SERPINH1 (Serpin H1) in Bos taurus [Q2KJH6]

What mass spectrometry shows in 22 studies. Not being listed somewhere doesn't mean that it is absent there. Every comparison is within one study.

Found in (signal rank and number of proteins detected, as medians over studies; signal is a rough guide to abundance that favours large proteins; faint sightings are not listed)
- granulosa cells	rank 14 of 4100 (1 study)
- cumulus cells	rank 19 of 2100 (1 study)
- testis	rank 32 of 4400 (1 study)
- corpus luteum	rank 25 of 1700 (1 study)
- myoblasts	rank 67 of 4800 (1 study)
- endometrial epithelial cells	rank 44 of 1700 (1 study)
- soft palate epithelial cells (Bos taurus with Foot-and-mouth disease virus)	rank 100 of 2400 (1 study)
- oocytes	rank 70 of 560 (1 study)
- rumen epithelium	rank 220 of 3000 (1 study)
- anterior pituitary	rank 260 of 3800 (1 study)
- long bone	rank 44 of 90 (1 study)
- MDBK cells (Bos taurus with Caprine alphaherpesvirus 1)	rank 280 of 3100 (1 study)
- arcuate nucleus	rank 340 of 4300 (1 study)
- MDBK cells	rank 290 of 3100 (1 study)
- foodcrust	rank 88 of 230 (1 study)
- kidney	rank 480 of 5200 (1 study)
- skeletal muscle	rank 400 of 940 (1 study)

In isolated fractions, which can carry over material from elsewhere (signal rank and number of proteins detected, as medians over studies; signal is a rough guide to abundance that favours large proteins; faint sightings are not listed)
- endometrium, decellularized extracellular matrix	rank 59 of 1900 (1 study)
- ovarian cortex, decellularized extracellular matrix	rank 65 of 1900 (1 study)
- bone, guanidine HCl extract	rank 39 of 620 (1 study)
- ovarian medulla, decellularized extracellular matrix	rank 79 of 2200 (1 study)
- oviduct, decellularized extracellular matrix	rank 110 of 2500 (1 study)
- bone, hydroxylamine extract	rank 67 of 410 (1 study)
- bone, hydroxylamine extract of residue	rank 59 of 290 (1 study)
- heart, mitochondria	rank 430 of 3500 (1 study)
- rod outer segments, membranes	rank 760 of 2900 (1 study)

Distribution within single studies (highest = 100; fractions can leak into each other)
- ovarian cortex decellularized extracellular matrix 100, endometrium decellularized extracellular matrix 90, ovarian medulla decellularized extracellular matrix 73, oviduct decellularized extracellular matrix 46

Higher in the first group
- culture medium of knee articular cartilage explants from 1-2-week-old calves | mechanical injury vs uninjured | 2.4x (n=3)
- culture medium of knee articular cartilage explants from 1-2-week-old calves | injury plus cytokines vs untreated | 2x (n=3)
- culture medium of knee articular cartilage explants from 1-2-week-old calves | dexamethasone vs none, both with injury plus cytokines | 1.7x (n=3)

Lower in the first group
- corpus luteum of German Fleckvieh dairy cows | pregnancy month >7 vs month 1-2 | 3x (n=8)
- longissimus dorsi muscle of Holstein Friesian bulls | restricted feeding vs ad libitum feeding, both for 125 days | 2.2x (n=9)

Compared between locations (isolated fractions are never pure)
- insoluble fraction of lens cortex fiber cells from bovine lenses | outer cortex region 1 vs outer cortex region 2 | 6.4x higher (n=4)